== PDXP (Uncharacterized protein) in Gallus gallus ==

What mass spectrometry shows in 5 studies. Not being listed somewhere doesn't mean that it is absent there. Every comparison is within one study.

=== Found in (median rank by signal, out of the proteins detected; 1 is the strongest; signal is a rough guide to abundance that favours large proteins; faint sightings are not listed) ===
brain [no. 490 of 6300 (1 study)]
midbrain [no. 1300 of 5800 (1 study)]
chondrogenic micromass culture [no. 3100 of 5900 (1 study)]
DT40 cells [no. 3700 of 6100 (1 study)]
liver [no. 3600 of 5300 (1 study)]